TKL2, Transketolase 2, Saccharomyces cerevisiae

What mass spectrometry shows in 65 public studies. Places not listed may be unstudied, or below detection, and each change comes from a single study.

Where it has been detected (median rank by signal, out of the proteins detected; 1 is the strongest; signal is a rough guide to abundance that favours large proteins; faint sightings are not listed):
- colonies — #270 of 2500 (1 study)
- yeast bread (Triticum aestivum with Saccharomyces cerevisiae) — #320 of 1400 (1 study)
- meiotic cells — #560 of 2600 (1 study)
- cultured cells — #780 of 3400 (54 studies, middle half 420 to 1200)

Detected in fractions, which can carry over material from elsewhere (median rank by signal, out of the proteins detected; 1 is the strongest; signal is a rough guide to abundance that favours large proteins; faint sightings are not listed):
- cultured cells, cytosol — #190 of 2600 (1 study)
- cultured cells, 24,000 g pellet — #410 of 3400 (1 study)
- cultured cells, 12,000 g pellet — #550 of 3600 (1 study)
- cultured cells, 3,000 g pellet — #580 of 3900 (1 study)
- cultured cells, 1,000 g pellet — #620 of 3900 (1 study)
- cultured cells, 6,000 g pellet — #630 of 4000 (1 study)
- cultured cells, 78,000 g pellet — #700 of 2800 (1 study)

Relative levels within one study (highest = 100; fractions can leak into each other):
- fractions of cultured cells: whole 100, crude membranes 17, ER membranes, Rtn1 immunoisolation 16, carbonate-washed membranes 8
- fractions of cultured cells: cytosol 100, 3,000 g pellet 27, 1,000 g pellet 24, 24,000 g pellet 24, down to 78,000 g pellet 10

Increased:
- replicatively aged vs young cells, both under caloric restriction [whole-cell extracts of Saccharomyces cerevisiae cells sorted by replicative age]: 25-fold (n=3)
- ups1Δ vs wild type [Saccharomyces cerevisiae cells grown in synthetic complete glucose medium]: 3.2-fold (n=4)
- 42 °C for 60 min vs 25 °C, wild type [Saccharomyces cerevisiae cells]: 3.2-fold (n=3)
- spe1 deletion vs wild type, both under 6 h nitrogen starvation [Saccharomyces cerevisiae BY4741 yeast cells]: 2.2-fold (n=4)
- GC7 vs no GC7, both in spe1 deletion under 6 h nitrogen starvation [Saccharomyces cerevisiae BY4741 yeast cells]: 2.3-fold (n=4)
- 4 h at 37 °C vs 25 °C, wild type [BY4741 yeast cells grown in glycerol medium]: 2.7-fold (n=4)
- heat stress (39 C) vs unstressed [formaldehyde cross-linked total lysate (low-speed clarified) of Saccharomyces cerevisiae cells expressing Myc-tagged Tpk3]: 16-fold (n=3)
- 2 h glycerol at 37°C vs glucose, wild type [Saccharomyces cerevisiae BY4741 cells]: 2.6-fold (n=4)
- desiccated and rehydrated soluble fraction vs total lysate [clarified lysate of Saccharomyces cerevisiae BY4742 cells from log-phase culture]: 2.3-fold (n=3)
- ethanol vs glucose as carbon source, wild type [Saccharomyces cerevisiae cells]: 6.6-fold (n=4)
- prior heat shock vs no heat shock, 1 h glucose starvation [haploid Saccharomyces cerevisiae cells grown in SCD medium]: 9.7-fold (n=4)
- prior heat shock vs no heat shock, 20 h glucose starvation [haploid Saccharomyces cerevisiae cells grown in SCD medium]: 3.6-fold (n=4)
- prior heat shock vs no heat shock, 1 h glucose starvation with antimycin A [haploid Saccharomyces cerevisiae cells grown in SCD medium]: 4.9-fold (n=4)
- prior heat shock vs no heat shock, 20 h glucose starvation with antimycin A [haploid Saccharomyces cerevisiae cells grown in SCD medium]: 5.8-fold (n=4)

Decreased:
- whi2 deletion vs wild type [Saccharomyces cerevisiae P1 strain colonies grown 4 days on GMA medium]: 2.3-fold (n=3)
- psr1 psr2 double deletion vs wild type [Saccharomyces cerevisiae P1 strain colonies grown 4 days on GMA medium]: 3.2-fold (n=3)
- nitrogen limitation (C/N 30) vs carbon limitation [Saccharomyces cerevisiae chemostat cultures at dilution rate 0.2 per hour]: 12-fold (n=2)
- nitrogen limitation (C/N 50) vs carbon limitation [Saccharomyces cerevisiae chemostat cultures at dilution rate 0.2 per hour]: 8.6-fold (n=2)
- nitrogen limitation (C/N 115) vs carbon limitation [Saccharomyces cerevisiae chemostat cultures at dilution rate 0.2 per hour]: 8-fold (n=2)
- two-compartment scale-down system with glucose gradients vs single well-mixed chemostat [glucose-limited chemostat cultures of Saccharomyces cerevisiae CEN.PK113-7D]: 1.6-fold (n=18)
- Hsf1 depletion with Msn2/Msn4 deletion vs wild type, at 42 °C for 60 min [Saccharomyces cerevisiae cells]: 3.1-fold (n=3)
- Hsf1 depletion with Msn2/Msn4 deletion vs control strain, at 37 °C for 30 min [Saccharomyces cerevisiae anchor-away strain cells]: 6.4-fold (n=3)
- 2 h recovery vs YPE growth, wild type [Saccharomyces cerevisiae cells]: 1.7-fold (n=3)
- PMR1 deletion vs wild type [Saccharomyces cerevisiae cells grown on synthetic minimal glucose medium for 24 h]: 1.4-fold (n=3)
- heat stress (39 C) vs unstressed, supernatant fraction [high-speed sedimentation fractions of cross-linked lysate of Saccharomyces cerevisiae cells expressing Myc-tagged Tpk3]: 2-fold (n=3)
- pho81 deletion vs wild type, both under phosphate starvation [Saccharomyces cerevisiae W303-derived yeast cells]: 3.5-fold (n=3)
- atg13 pho81 double deletion vs wild type, both under phosphate starvation [Saccharomyces cerevisiae W303-derived yeast cells]: 3.3-fold (n=3)
- atg13 deletion vs wild type, both under nitrogen starvation [Saccharomyces cerevisiae W303-derived yeast cells]: 2-fold (n=3)
- 8 mM DTT (2 h) vs untreated [whole-cell homogenate of Saccharomyces cerevisiae (strain SSY122) cells grown in SCD medium]: 2-fold (n=3)
- 2 ug/ml tunicamycin (3 h) vs untreated [whole-cell homogenate of Saccharomyces cerevisiae (strain SSY122) cells grown in SCD medium]: 1.8-fold (n=3)
- Su9 presequence-Mge1 vs native Mge1, both under PSD1 overexpression stress [whole-cell lysates of W303 yeast expressing V5-Pdr3]: 2.3-fold (n=3)
- oleate vs glucose as carbon source [whole cells of Saccharomyces cerevisiae strain BY4741]: 1.9-fold (n=4)

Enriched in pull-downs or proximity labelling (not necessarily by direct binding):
- HA-PUB1 WT pull-down vs background control pull-down [anti-HA pull-downs from Saccharomyces cerevisiae cell lysates]: 43-fold (n=5)
- GFP-Atg11 pull-down vs GFP alone [anti-GFP pull-downs from phosphate-starved Saccharomyces cerevisiae cells]: 13-fold (n=4)
- Pwp2-GFP pull-down vs GFP alone, both with b2-DHFR clogger induced [GFP-Trap pull-downs from baker's yeast cells]: quantified only in Pwp2 clogger (n=4)

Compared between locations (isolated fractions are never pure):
- pellet vs supernatant fraction, unstressed [high-speed sedimentation fractions of cross-linked lysate of Saccharomyces cerevisiae cells expressing Myc-tagged Tpk3]: 5.5-fold lower (n=3)